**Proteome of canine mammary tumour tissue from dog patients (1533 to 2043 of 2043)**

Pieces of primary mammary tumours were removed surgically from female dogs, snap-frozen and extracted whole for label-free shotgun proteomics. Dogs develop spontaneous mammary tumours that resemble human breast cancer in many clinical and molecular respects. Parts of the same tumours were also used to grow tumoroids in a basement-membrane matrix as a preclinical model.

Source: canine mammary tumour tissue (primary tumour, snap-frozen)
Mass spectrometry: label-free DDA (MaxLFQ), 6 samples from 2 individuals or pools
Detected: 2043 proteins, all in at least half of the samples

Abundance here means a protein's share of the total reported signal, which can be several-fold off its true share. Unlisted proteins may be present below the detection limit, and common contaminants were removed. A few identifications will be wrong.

rank	gene name	description	amount (ppm)
1533	GMPPB	GDP-mannose pyrophosphorylase B	41
1534	MEMO1	Mediator of ErbB2-driven cell motility 1	41
1535	UBA3	NEDD8-activating enzyme E1 catalytic subunit	41
1536	EEF1B2	Elongation factor 1-beta	41
1537	PPOX	Protoporphyrinogen oxidase	41
1538	SIGLEC1	Sialic acid binding Ig like lectin 1	41
1539	SNX27	Sorting nexin 27	41
1540	ANXA9	Annexin	41
1541	DOCK1	Dedicator of cytokinesis 1	41
1542	PROM2	Prominin 2	40
1543	RPL9	60S ribosomal protein L9	40
1544	GMPPA	GDP-mannose pyrophosphorylase A	40
1545	UFL1	E3 UFM1-protein ligase 1	40
1546	GPHN	Gephyrin	40
1547	SNAP23	Synaptosome associated protein 23	40
1548	POLR2A	DNA-directed RNA polymerase subunit	40
1549	AGO2	Protein argonaute-2	40
1550	CPOX	Coproporphyrinogen oxidase	40
1551	STAU1	Staufen double-stranded RNA binding protein 1	40
1552	ACP2	Acid phosphatase 2, lysosomal	40
1553	AP3B1	AP-3 complex subunit beta-1	40
1554	GORASP2	Golgi reassembly stacking protein 2	40
1555	THY1	Thy-1 antigen	40
1556	VPS13C	Vacuolar protein sorting 13 homolog C	40
1557	PTPRF	Protein-tyrosine-phosphatase	39
1558	POR	NADPH--cytochrome P450 reductase	39
1559	RPS10	S10_plectin domain-containing protein	39
1560	RAB3GAP1	Rab3 GTPase-activating protein catalytic subunit	39
1561	ERGIC1	Endoplasmic reticulum-golgi intermediate compartment 1	39
1562	CDK4	Cyclin dependent kinase 4	39
1563	EPHX2	Epoxide hydrolase 2	39
1564	INTS10	Integrator complex subunit 10	39
1565	CARS1	Cysteinyl-tRNA synthetase	39
1566	GOLGA3	Golgin A3	39
1567	FBXL8	F-box domain-containing protein	39
1568	KANK2	KN motif and ankyrin repeat domains 2	39
1569	GBA	Glucosylceramidase	38
1570	YBX1	Y-box binding protein 1	38
1571	GOLGA2	GOLGA2L5 domain-containing protein	38
1572	SH3BP1	SH3 domain binding protein 1	38
1573	LSP1	Lymphocyte specific protein 1	38
1574	NFS1	Cysteine desulfurase, mitochondrial	38
1575	TBCE	Tubulin-folding cofactor E	38
1576	ADO	2-aminoethanethiol dioxygenase	38
1577	CPQ	Carboxypeptidase Q	38
1578	EXOC2	Exocyst complex component 2	38
1579	ARHGAP18	Rho-GAP domain-containing protein	38
1580	COPS2	COP9 signalosome complex subunit 2	38
1581	TMED5	Transmembrane emp24 domain-containing protein 5	38
1582	FUBP3	Far upstream element binding protein 3	38
1583	GEMIN5	Gem nuclear organelle associated protein 5	38
1584	ILKAP	ILK associated serine/threonine phosphatase	38
1585	SGSH	N-sulfoglucosamine sulfohydrolase	38
1586	SEPTIN7	Septin-7	38
1587	SNX4	Sorting nexin 4	38
1588	ABHD11	Abhydrolase domain containing 11	38
1589	FAF2	Fas associated factor family member 2	38
1590	HMOX2	Heme oxygenase (biliverdin-producing)	37
1591	SMARCD2	SWI/SNF related, matrix associated, actin dependent regulator of chromatin, subfamily d, member 2	37
1592	ACADS	Acyl-CoA dehydrogenase short chain	37
1593	ACY1	N-acyl-L-amino-acid amidohydrolase	37
1594	SF3A1	Splicing factor 3a subunit 1	37
1595	PDK3	Protein-serine/threonine kinase	37
1596	RAB3GAP2	RAB3 GTPase activating non-catalytic protein subunit 2	37
1597	NUP98	Nuclear pore complex protein Nup96	37
1598	RASA4B	Uncharacterized protein	37
1599	PSMF1	Proteasome inhibitor PI31 subunit	37
1600	THUMPD1	THUMP domain containing 1	36
1601	CLEC14A	C-type lectin domain containing 14A	36
1602	COPS8	CSN8_PSD8_EIF3K domain-containing protein	36
1603	LAMP1	Lysosomal associated membrane protein 1	36
1604	CRYL1	Crystallin lambda 1	36
1605	ABHD16A	Alpha/beta hydrolase domain-containing protein 16A	36
1606	PPP2R5D	Serine/threonine-protein phosphatase 2A 56 kDa regulatory subunit	36
1607	DNAJC13	DnaJ heat shock protein family (Hsp40) member C13	36
1608	RPIA	Ribose-5-phosphate isomerase	36
1609	COL5A2	Collagen type V alpha 2 chain	36
1610	PLSCR3	Phospholipid scramblase	36
1611	ZADH2	Zinc binding alcohol dehydrogenase domain containing 2	35
1612	DOCK9	Dedicator of cytokinesis 9	35
1613	CAPZB	F-actin-capping protein subunit beta	35
1614	CASTOR1	Cytosolic arginine sensor for mTORC1 subunit 1	35
1615	THOC6	THO complex 6	35
1616	DHX58	RNA helicase	35
1617	AP1M1	AP-1 complex subunit mu-1	35
1618	PBDC1	Polysacc_synt_4 domain-containing protein	35
1619	PPP4C	Serine/threonine-protein phosphatase	35
1620	EIF2B2	Eukaryotic translation initiation factor 2B subunit beta	35
1621	PAPSS1	3-phosphoadenosine-5-phosphosulfate synthase	35
1622	MYEF2	Myelin expression factor 2	35
1623	STARD10	StAR related lipid transfer domain containing 10	35
1624	ATP5F1C	ATP synthase subunit gamma	35
1625	PPAT	Amidophosphoribosyltransferase	34
1626	CAV1	Caveolin-1	34
1627	CWC15	Spliceosome-associated protein CWC15 homolog	34
1628	EPS8	Epidermal growth factor receptor pathway substrate 8	34
1629	LIG3	DNA ligase	34
1630	FHL3	Four and a half LIM domains 3	34
1631	RASA1	RAS p21 protein activator 1	34
1632	YARS2	Tyrosine--tRNA ligase	34
1633	AP1B1	AP complex subunit beta	34
1634	ARFGAP3	ADP ribosylation factor GTPase activating protein 3	34
1635	PM20D1	Peptidase M20 domain containing 1	34
1636	EIF2B4	Eukaryotic translation initiation factor 2B subunit delta	34
1637	ARAP1	ArfGAP with RhoGAP domain, ankyrin repeat and PH domain 1	33
1638	ELMO3	Engulfment and cell motility 3	33
1639	SEC11C	Signal peptidase complex catalytic subunit SEC11C	33
1640	MROH1	Maestro heat like repeat family member 1	33
1641	SHBG	Sex hormone binding globulin	33
1642	SLC25A13	Solute carrier family 25 member 13	33
1643	LBP	Lipopolysaccharide-binding protein	33
1644	TRA2A	Transformer 2 alpha homolog	33
1645	ISLR	Immunoglobulin superfamily containing leucine rich repeat	33
1646	CC2D1B	Coiled-coil and C2 domain containing 1B	33
1647	COQ6	Ubiquinone biosynthesis monooxygenase COQ6, mitochondrial	33
1648	TMED2	Transmembrane p24 trafficking protein 2	33
1649	F6XEV4	Uncharacterized protein	33
1650	PPP1CB	Serine/threonine-protein phosphatase PP1-beta catalytic subunit	33
1651	BLVRA	Biliverdin reductase A	33
1652	TMX1	Thioredoxin related transmembrane protein 1	33
1653	FAF1	Fas associated factor 1	33
1654	TCOF1	Treacle ribosome biogenesis factor 1	32
1655	FHOD1	Formin homology 2 domain containing 1	32
1656	TIAL1	TIA1 cytotoxic granule associated RNA binding protein like 1	32
1657	GPRC5C	G protein-coupled receptor class C group 5 member C	32
1658	QKI	KH domain-containing RNA-binding protein QKI	32
1659	AKR1B1	Aldo_ket_red domain-containing protein	32
1660	ABAT	4-aminobutyrate aminotransferase	32
1661	PYCR1	Pyrroline-5-carboxylate reductase	32
1662	WIPF1	WAS/WASL interacting protein family member 1	32
1663	ESRP1	Epithelial splicing regulatory protein 1	32
1664	LOC106557476	Tubulin alpha chain	32
1665	MON2	Protein MON2 homolog	32
1666	ATP6V1E1	Uncharacterized protein	32
1667	ACACA	Acetyl-CoA carboxylase 1	32
1668	RNASEL	Ribonuclease L	31
1669	RTCB	RNA-splicing ligase RtcB homolog	31
1670	SLTM	SAFB like transcription modulator	31
1671	ERO1A	Endoplasmic reticulum oxidoreductase 1 alpha	31
1672	DNASE1L1	Deoxyribonuclease	31
1673	MAMDC2	MAM domain containing 2	31
1674	LOC477430	Uncharacterized protein	31
1675	EXOC1	Exocyst complex component 1	31
1676	RBPJ	Recombination signal binding protein for immunoglobulin kappa J region	31
1677	ATP1B1	Sodium/potassium-transporting ATPase subunit beta-1	31
1678	STRN	Striatin	31
1679	PIR	Pirin	31
1680	NOP58	NOP58 ribonucleoprotein	31
1681	NDUFB8	Complex I-ASHI	31
1682	ST13	TPR_REGION domain-containing protein	30
1683	CLINT1	Clathrin interactor 1	30
1684	STAG1	Stromal antigen 1	30
1685	SHPK	Uncharacterized protein	30
1686	OSBP	Oxysterol-binding protein	30
1687	GALNT1	Polypeptide N-acetylgalactosaminyltransferase	30
1688	CANX	Calnexin	30
1689	VPS33A	Uncharacterized protein	30
1690	IGBP1	Immunoglobulin binding protein 1	30
1691	IRF3	Interferon regulatory factor 3	30
1692	MMS19	MMS19 nucleotide excision repair protein	30
1693	SLC30A7	Solute carrier family 30 member 7	30
1694	MECP2	Methyl-CpG-binding protein 2	30
1695	GRB7	Growth factor receptor bound protein 7	30
1696	PHPT1	14 kDa phosphohistidine phosphatase	30
1697	IMPA1	Inositol-1-monophosphatase	30
1698	ZC3HAV1	Zinc finger CCCH-type containing, antiviral 1	30
1699	TIMM10B	Translocase of inner mitochondrial membrane 10B	30
1700	SARNP	SAP domain containing ribonucleoprotein	30
1701	TBC1D9B	TBC1 domain family member 9B	30
1702	ANK2	Ankyrin 2	30
1703	EXOC3	Exocyst complex component 3	30
1704	LHPP	Phospholysine phosphohistidine inorganic pyrophosphate phosphatase	29
1705	IGFBP6	Insulin like growth factor binding protein 6	29
1706	HGSNAT	Heparan-alpha-glucosaminide N-acetyltransferase	29
1707	CDK6	Cyclin dependent kinase 6	29
1708	SKIV2L	Ski2 like RNA helicase	29
1709	MFN2	Mitofusin 2	29
1710	STRN3	Striatin 3	29
1711	MCCC1	Methylcrotonoyl-CoA carboxylase 1	29
1712	NFKB1	Nuclear factor NF-kappa-B p105 subunit	29
1713	GRWD1	Glutamate rich WD repeat containing 1	29
1714	LIMD1	LIM domain-containing protein 1	29
1715	NUB1	Negative regulator of ubiquitin like proteins 1	29
1716	DCAF1	DDB1 and CUL4 associated factor 1	29
1717	CPD	Carboxypeptidase D	29
1718	PTPN1	Tyrosine-protein phosphatase non-receptor type	28
1719	CDKN2AIP	CDKN2A interacting protein	28
1720	SYNPO	Synaptopodin	28
1721	ACADM	Medium-chain specific acyl-CoA dehydrogenase, mitochondrial	28
1722	KANK3	KN motif and ankyrin repeat domains 3	28
1723	FAAH	Fatty acid amide hydrolase	28
1724	OAS3	2-5 oligoadenylate synthase	28
1725	RANBP3	RAN binding protein 3	28
1726	RPL7A	60S ribosomal protein L7a	28
1727	VPS51	Vacuolar protein sorting-associated protein 51 homolog	28
1728	NCK1	Cytoplasmic protein	28
1729	SSB	Small RNA binding exonuclease protection factor La	28
1730	TLN2	Talin 2	28
1731	CHP1	Calcineurin like EF-hand protein 1	28
1732	NUP54	Nucleoporin 54	28
1733	DDHD2	DDHD domain containing 2	28
1734	BPI	Bactericidal permeability-increasing protein	28
1735	PRPF6	PRP6 homolog	28
1736	ZNF326	Zinc finger protein 326	28
1737	WDFY1	WD repeat and FYVE domain containing 1	28
1738	RPAP1	RNA polymerase II associated protein 1	28
1739	PITRM1	Pitrilysin metalloproteinase 1	27
1740	DPY19L3	Dpy-19 like C-mannosyltransferase 3	27
1741	XPO4	Exportin 4	27
1742	SLC27A4	Solute carrier family 27 member 4	27
1743	AGPS	Alkylglycerone-phosphate synthase	27
1744	DHRS1	Dehydrogenase/reductase 1	27
1745	DOCK7	Dedicator of cytokinesis 7	27
1746	TBXAS1	Thromboxane A synthase 1	27
1747	DOHH	Deoxyhypusine hydroxylase	27
1748	PKN1	Protein kinase C	27
1749	RING1	E3 ubiquitin-protein ligase RING1	27
1750	SMARCA2	SWI/SNF related, matrix associated, actin dependent regulator of chromatin, subfamily a, member 2	27
1751	RAB11FIP1	RAB11 family interacting protein 1	27
1752	RUSF1	Chromosome 6 C16orf58 homolog	27
1753	COL6A5	Collagen type VI alpha 5 chain	27
1754	HACE1	HECT domain and ankyrin repeat containing E3 ubiquitin protein ligase 1	27
1755	TCAF2	Peptidase M60 domain-containing protein	27
1756	GATAD2B	GATA zinc finger domain containing 2B	27
1757	VPS11	Vacuolar protein sorting-associated protein 11 homolog	26
1758	RBM47	RNA-binding protein 47	26
1759	NDUFS8	Complex I-23kD	26
1760	F1P910	USP domain-containing protein	26
1761	AUP1	AUP1 lipid droplet regulating VLDL assembly factor	26
1762	ACSM5	Acyl-CoA synthetase medium chain family member 5	26
1763	MELTF	Melanotransferrin	26
1764	PUF60	60 kDa poly(U)-binding-splicing factor	26
1765	NDRG2	N-myc downstream-regulated gene 2 protein	26
1766	MMP14	Matrix metallopeptidase 14	26
1767	PPP5C	Serine/threonine-protein phosphatase	26
1768	NAMPT	Nicotinamide phosphoribosyltransferase	26
1769	LSG1	Large 60S subunit nuclear export GTPase 1	26
1770	GZMB	Granzyme B	26
1771	POFUT2	Peptide-O-fucosyltransferase	25
1772	GSK3A	[Tau protein] kinase	25
1773	GOLT1B	Golgi transport 1B	25
1774	ARAF	Non-specific serine/threonine protein kinase	25
1775	COBLL1	Cordon-bleu WH2 repeat protein like 1	25
1776	ADAR	Adenosine deaminase RNA specific	25
1777	USP47	Ubiquitin specific peptidase 47	25
1778	RABGGTA	Geranylgeranyl transferase type-2 subunit alpha	25
1779	MAPKAPK3	Non-specific serine/threonine protein kinase	25
1780	PIP4K2C	Phosphatidylinositol-5-phosphate 4-kinase type 2 gamma	25
1781	RAB4A	Ras-related protein Rab-4	25
1782	RBM15	RNA binding motif protein 15	25
1783	RNF213	Ring finger protein 213	24
1784	DYSF	Dysferlin	24
1785	SBSPON	Somatomedin B and thrombospondin type 1 domain containing	24
1786	WDR26	WD repeat domain 26	24
1787	MBLAC2	Metallo-beta-lactamase domain containing 2	24
1788	EXOSC2	Ribosomal RNA-processing protein 4	24
1789	PDIA5	Protein disulfide isomerase family A member 5	24
1790	PARK7	Parkinsonism associated deglycase	24
1791	NUP107	Nuclear pore complex protein	24
1792	OVCA2	Esterase OVCA2	24
1793	DPM1	Dolichol-phosphate mannosyltransferase subunit 1	24
1794	VIL1	Villin 1	24
1795	MAGOHB	Uncharacterized protein	24
1796	WASHC5	WASH complex subunit 5	24
1797	ERLIN1	ER lipid raft associated 1	24
1798	WDR11	WD repeat domain 11	24
1799	PIGS	Phosphatidylinositol glycan anchor biosynthesis class S	24
1800	OPA1	Dynamin-like 120 kDa protein, form S1	24
1801	BMP2K	BMP2 inducible kinase	23
1802	ACOT6	Acyl-CoA thioesterase 6	23
1803	PBXIP1	PBX homeobox interacting protein 1	23
1804	YARS1	Tyrosine--tRNA ligase	23
1805	NAT10	RNA cytidine acetyltransferase	23
1806	NUP43	Nucleoporin 43	23
1807	MYO5B	Myosin VB	23
1808	CNDP2	Carnosine dipeptidase 2	23
1809	RPS20	40S ribosomal protein S20	23
1810	ITGA7	Integrin subunit alpha 7	23
1811	FDX1	Ferredoxin 1	23
1812	CLEC11A	C-type lectin domain containing 11A	23
1813	CCAR1	Cell division cycle and apoptosis regulator 1	22
1814	POLDIP3	DNA polymerase delta interacting protein 3	22
1815	MARK3	Eukaryotic translation initiation factor 5	22
1816	IGFBP3	Insulin-like growth factor-binding protein 3	22
1817	MKRN2	Probable E3 ubiquitin-protein ligase makorin-2	22
1818	A0A5F4BSL9	Uncharacterized protein	22
1819	SREK1	Splicing regulatory glutamic acid and lysine rich protein 1	22
1820	PRMT7	Protein arginine N-methyltransferase	22
1821	OSBPL8	Oxysterol-binding protein	22
1822	NUCB2	Nucleobindin 2	22
1823	CPSF2	Cleavage and polyadenylation specificity factor subunit 2	22
1824	SERBP1	SERPINE1 mRNA binding protein 1	22
1825	STK4	Non-specific serine/threonine protein kinase	21
1826	SMARCE1	SWI/SNF related, matrix associated, actin dependent regulator of chromatin, subfamily e, member 1	21
1827	ASPH	Aspartate beta-hydroxylase	21
1828	MCM2	DNA replication licensing factor MCM2	21
1829	TRIP12	E3 ubiquitin-protein ligase TRIP12	21
1830	CBFB	Core-binding factor subunit beta	21
1831	LNPEP	Leucyl and cystinyl aminopeptidase	21
1832	OGT	O-GlcNAc transferase subunit p110	21
1833	PCCB	Propionyl-CoA carboxylase subunit beta	21
1834	RAD50	RAD50 double strand break repair protein	21
1835	PPP1R13L	Protein phosphatase 1 regulatory subunit 13 like	20
1836	MCM7	DNA replication licensing factor MCM7	20
1837	VPS45	Vacuolar protein sorting 45 homolog	20
1838	USP10	Ubiquitin carboxyl-terminal hydrolase	20
1839	NDUFB7	Complex I-B18	20
1840	PRDX5	Uncharacterized protein	20
1841	EXOSC10	Exosome component 10	20
1842	CARMIL1	Capping protein regulator and myosin 1 linker 1	20
1843	OSBPL5	Oxysterol-binding protein	20
1844	RDH11	Retinol dehydrogenase 11	20
1845	PMVK	Phosphomevalonate kinase	20
1846	HDAC1	Histone deacetylase 1	20
1847	MAP2K3	Mitogen-activated protein kinase kinase 3	20
1848	SUCLG2	Succinate--CoA ligase	20
1849	NFIB	Nuclear factor 1	20
1850	BCKDK	Protein-serine/threonine kinase	20
1851	TSSC4	Protein TSSC4	20
1852	AIMP2	Aminoacyl tRNA synthase complex-interacting multifunctional protein 2	20
1853	DDTL	D-dopachrome tautomerase like	20
1854	MACROH2A1	H2A histone family member Y	20
1855	SORT1	Sortilin 1	19
1856	DSTN	Actin-depolymerizing factor	19
1857	NCKAP5	NCK associated protein 5	19
1858	HMG20A	High mobility group 20A	19
1859	ERLIN2	ER lipid raft associated 2	19
1860	RBM10	RNA binding motif protein 10	19
1861	NOP2	NOP2 nucleolar protein	19
1862	DCAF8	DDB1 and CUL4 associated factor 8	19
1863	DNM1	Dynamin GTPase	19
1864	VWA8	von Willebrand factor A domain containing 8	19
1865	RNF170	E3 ubiquitin-protein ligase RNF170	19
1866	SYNE2	Spectrin repeat containing nuclear envelope protein 2	19
1867	TBCC	Tubulin-folding cofactor C	19
1868	FBXO2	F-box protein 2	19
1869	GFRA2	GDNF family receptor alpha-2	19
1870	S100A16	Protein S100	18
1871	PHLDB1	Pleckstrin homology like domain family B member 1	18
1872	PTPA	Serine/threonine-protein phosphatase 2A activator	18
1873	SSU72	RNA polymerase II subunit A C-terminal domain phosphatase SSU72	18
1874	EPHB3	Receptor protein-tyrosine kinase	18
1875	CLSTN1	Calsyntenin 1	18
1876	PCBP2	Uncharacterized protein	18
1877	TNS3	Tensin 3	18
1878	MAP3K20	Mitogen-activated protein kinase kinase kinase 20	18
1879	STK10	Non-specific serine/threonine protein kinase	18
1880	PI4KA	Phosphatidylinositol 4-kinase alpha	18
1881	SPNS1	Sphingolipid transporter 1 (putative)	18
1882	RFX3	Regulatory factor X3	18
1883	SERPINB5	Serpin family B member 5	18
1884	EPM2AIP1	EPM2A interacting protein 1	17
1885	TRAPPC11	Trafficking protein particle complex subunit 11	17
1886	C4BPA	Complement component 4 binding protein alpha	17
1887	RIOX2	Bifunctional lysine-specific demethylase and histidyl-hydroxylase	17
1888	CCDC93	Coiled-coil domain-containing protein 93	17
1889	PARP12	Poly(ADP-ribose) polymerase family member 12	17
1890	PPFIA1	PTPRF interacting protein alpha 1	17
1891	SUN1	Sad1 and UNC84 domain containing 1	17
1892	ARHGEF12	Rho guanine nucleotide exchange factor 12	17
1893	ITGB1	Integrin beta	17
1894	LOC100856302	Uncharacterized protein	17
1895	EFL1	Elongation factor like GTPase 1	17
1896	TMTC3	Dolichyl-phosphate-mannose--protein mannosyltransferase	17
1897	TBL1X	Uncharacterized protein	16
1898	MRPS34	Mitochondrial ribosomal protein S34	16
1899	BZW2	Basic leucine zipper and W2 domains 2	16
1900	TNFAIP2	TNF alpha induced protein 2	16
1901	KERA	Keratocan	16
1902	RAB8B	RAB8B, member RAS oncogene family	16
1903	LOXL2	Lysyl oxidase homolog	16
1904	CTH	Cystathionine gamma-lyase	16
1905	PRPSAP1	Phosphoribosyl pyrophosphate synthetase associated protein 1	16
1906	COG8	Component of oligomeric Golgi complex 8	16
1907	AASDHPPT	4-phosphopantetheinyl transferase	16
1908	TTR	Transthyretin	16
1909	P3H3	Procollagen-proline 3-dioxygenase	16
1910	PIGK	GPI-anchor transamidase	16
1911	GNE	Glucosamine (UDP-N-acetyl)-2-epimerase/N-acetylmannosamine kinase	16
1912	NAALADL2	N-acetylated alpha-linked acidic dipeptidase like 2	16
1913	SEC16A	Protein transport protein sec16	16
1914	SPTA1	Spectrin alpha, erythrocytic 1	16
1915	NBAS	Neuroblastoma amplified sequence	16
1916	CTSL	Procathepsin L	16
1917	IDE	Insulin degrading enzyme	16
1918	COG1	Conserved oligomeric Golgi complex subunit 1	16
1919	VCPIP1	Ubiquitinyl hydrolase 1	15
1920	ANGPTL2	Angiopoietin like 2	15
1921	PSMD14	26S proteasome regulatory subunit RPN11	15
1922	CSF1R	Colony stimulating factor 1 receptor	15
1923	MTOR	Serine/threonine-protein kinase mTOR	15
1924	RBM8A	RNA-binding protein 8A	15
1925	SLC12A9	Solute carrier family 12 member 9	15
1926	RAB5B	RAB5B, member RAS oncogene family	15
1927	SPTB	Spectrin beta chain	15
1928	SRBD1	S1 RNA binding domain 1	15
1929	MSH2	DNA mismatch repair protein	15
1930	MCM4	DNA helicase	15
1931	GRIPAP1	GRIP1 associated protein 1	15
1932	TEP1	Telomerase associated protein 1	15
1933	CLEC4G	C-type lectin domain family 4 member G	15
1934	ARVCF	ARVCF delta catenin family member	15
1935	SYNE3	Spectrin repeat containing nuclear envelope family member 3	15
1936	CBR3	Carbonyl reductase 3	14
1937	RAB38	RAB38, member RAS oncogene family	14
1938	RAB43	RAB43, member RAS oncogene family	14
1939	WASL	WASP like actin nucleation promoting factor	14
1940	VASN	Vasorin	14
1941	ARFGEF1	ADP ribosylation factor guanine nucleotide exchange factor 1	14
1942	C1QBP	Complement component 1 Q subcomponent-binding protein, mitochondrial	14
1943	WDR43	WD repeat domain 43	14
1944	PGGHG	Protein-glucosylgalactosylhydroxylysine glucosidase	14
1945	EXOC5	Exocyst complex component 5	14
1946	RAB5A	Ras-related protein Rab-5A	13
1947	CRABP2	Cellular retinoic acid-binding protein 2	13
1948	CDC42EP1	CDC42 effector protein 1	13
1949	DNMT1	DNA (cytosine-5)-methyltransferase	13
1950	SPRYD4	SPRY domain containing 4	13
1951	WDR13	WD repeat domain 13	13
1952	ZFPL1	Zinc finger protein-like 1	13
1953	GSTM3	Glutathione S-transferase	13
1954	USP4	Ubiquitin carboxyl-terminal hydrolase	13
1955	CYBB	Cytochrome b-245 beta chain	13
1956	SYTL1	Synaptotagmin like 1	12
1957	MRPL4	Mitochondrial ribosomal protein L4	12
1958	CNOT3	CCR4-NOT transcription complex subunit 3	12
1959	RAP1B	RAP1B, member of RAS oncogene family	12
1960	MRPL39	Mitochondrial ribosomal protein L39	12
1961	SLC44A1	Solute carrier family 44 member 1	12
1962	OS9	OS9 endoplasmic reticulum lectin	12
1963	DDX27	RNA helicase	12
1964	ANK1	Ankyrin 1	12
1965	CD302	Uncharacterized protein	12
1966	PARP14	Poly(ADP-ribose) polymerase family member 14	12
1967	USP24	Ubiquitinyl hydrolase 1	12
1968	LARP1	La ribonucleoprotein domain family member 1	12
1969	MTARC2	Mitochondrial amidoxime reducing component 2	12
1970	TRIM47	Tripartite motif containing 47	12
1971	APOB	Apolipoprotein B	12
1972	PLSCR4	Phospholipid scramblase	11
1973	RAB4B	Ras-related protein Rab-4B	11
1974	NSDHL	NAD(P) dependent steroid dehydrogenase-like	11
1975	ASNS	Asparagine synthetase [glutamine-hydrolyzing]	11
1976	NUDCD1	NudC domain-containing protein 1	11
1977	HSPBP1	HSPA (Hsp70) binding protein 1	11
1978	RPL23	Large ribosomal subunit protein uL14	11
1979	LAS1L	LAS1 like, ribosome biogenesis factor	11
1980	GFM1	Elongation factor G, mitochondrial	11
1981	CSTF1	Cleavage stimulation factor subunit 1	11
1982	IRAK4	Interleukin-1 receptor-associated kinase 4	11
1983	UGP2	UTP--glucose-1-phosphate uridylyltransferase	11
1984	PKN2	Protein kinase C	11
1985	TOMM22	Mitochondrial import receptor subunit TOM22 homolog	11
1986	HDHD3	Haloacid dehalogenase-like hydrolase domain-containing protein 3	11
1987	SCPEP1	Carboxypeptidase	10
1988	UBXN4	UBX domain protein 4	10
1989	CCP110	VPS35 endosomal protein sorting factor-like	10
1990	POLR1B	DNA-directed RNA polymerase	10
1991	CHORDC1	Cysteine and histidine rich domain containing 1	10
1992	DLG1	Discs large MAGUK scaffold protein 1	10
1993	ENPEP	Aminopeptidase	10
1994	PSMD7	Proteasome 26S subunit, non-ATPase 7	9.8
1995	MCAT	Malonyl-CoA-acyl carrier protein transacylase	9.7
1996	CARD19	Caspase recruitment domain family member 19	9.5
1997	GGT6	Gamma-glutamyltransferase 6	9.4
1998	GYS1	Glycogen [starch] synthase	9.4
1999	FOCAD	Focadhesin	9.4
2000	GK	Glycerol kinase	9.2
2001	DMD	Dystrophin	9.1
2002	GBP6	Guanylate binding protein family member 6	9
2003	NRP2	Neuropilin	8.9
2004	NUP188	Nucleoporin 188	8.9
2005	UBR5	Ubiquitin protein ligase E3 component n-recognin 5	8.8
2006	UPF2	UPF2 regulator of nonsense mediated mRNA decay	8.8
2007	EPX	Eosinophil peroxidase	8.5
2008	DCTPP1	dCTP pyrophosphatase 1	8.4
2009	RCC1L	RCC1 like	8.3
2010	CD82	Tetraspanin	8.3
2011	IDUA	Alpha-L-iduronidase	8.3
2012	XAB2	XPA binding protein 2	8.2
2013	ARFGAP1	ADP ribosylation factor GTPase activating protein 1	8.2
2014	EHMT2	Euchromatic histone lysine methyltransferase 2	8
2015	CDCP1	CUB domain containing protein 1	8
2016	RHPN2	Rhophilin-2	7.8
2017	FNDC1	Fibronectin type III domain containing 1	7.5
2018	CLYBL	Citrate lyase beta like	7.4
2019	GSDME	Gasdermin E	7.4
2020	RRP12	Ribosomal RNA processing 12 homolog	7.3
2021	STAT2	Signal transducer and activator of transcription	7.2
2022	RNLS	Renalase, FAD dependent amine oxidase	6.7
2023	MATN4	Matrilin 4	6.6
2024	ST3GAL1	ST3 beta-galactoside alpha-2,3-sialyltransferase 1	6.4
2025	MRPS9	Mitochondrial ribosomal protein S9	6.2
2026	RPL27	Large ribosomal subunit protein eL27	6.1
2027	PBRM1	Polybromo 1	6
2028	MTM1	Phosphatidylinositol-3,5-bisphosphate 3-phosphatase	5.9
2029	TEX10	Testis expressed 10	5.8
2030	SUPT6H	Transcription elongation factor spt6	5.7
2031	EPS15	Epidermal growth factor receptor pathway substrate 15	5.6
2032	HECA	Hdc homolog, cell cycle regulator	5.4
2033	AKAP13	A-kinase anchoring protein 13	5.4
2034	SLC25A4	Solute carrier family 25 member 4	5.4
2035	TIMM44	Mitochondrial import inner membrane translocase subunit TIM44	5.4
2036	LIPE	Hormone-sensitive lipase	5.3
2037	LOC489707	Sulfotransferase	4.8
2038	CALHM1	Calcium homeostasis modulator 1	4.8
2039	REPS2	RALBP1 associated Eps domain containing 2	4.5
2040	CTPS1	CTP synthase	4.4
2041	NCKIPSD	NCK interacting protein with SH3 domain	3.9
2042	PLOD2	Procollagen-lysine 5-dioxygenase	3.6
2043	TUBGCP3	Gamma-tubulin complex component	3.6